# GRM4 (Metabotropic glutamate receptor 4) in Homo sapiens [Q14833]

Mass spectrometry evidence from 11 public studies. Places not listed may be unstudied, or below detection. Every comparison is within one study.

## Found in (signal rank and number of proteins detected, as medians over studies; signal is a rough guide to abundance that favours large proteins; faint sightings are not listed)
substantia nigra | no. 2200 of 5000 (2 studies, 2200 to 2300)
cerebellum | no. 2000 of 3700 (5 studies, 1100 to 2600)
COR-L24 cells | no. 3200 of 8500 (1 study)
hippocampus | no. 3200 of 5300 (1 study)
CA1 region of hippocampus | no. 3600 of 5300 (1 study)
Merkel cell carcinoma xenograft tumor (Homo sapiens with Mus musculus) | no. 7100 of 11000 (1 study)

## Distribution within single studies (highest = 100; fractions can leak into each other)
COR-L24 cells 100

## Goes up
H9 human embryonic stem cells differentiating into induced neurons by NGN2 induction | day 2 vs day 0 of neuronal differentiation | 1.3× (n=2)
H9 human embryonic stem cells differentiating into induced neurons by NGN2 induction | day 4 vs day 0 of neuronal differentiation | 5.1× (n=2)
H9 human embryonic stem cells differentiating into induced neurons by NGN2 induction | day 6 vs day 0 of neuronal differentiation | 6.9× (n=2)
H9 human embryonic stem cells differentiating into induced neurons by NGN2 induction | day 8 vs day 0 of neuronal differentiation | 4.4× (n=2); this study has 2 more such comparisons

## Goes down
H9 human embryonic stem cells differentiating into induced neurons by NGN2 induction | day 1 vs day 0 of neuronal differentiation | 1.9× (n=2)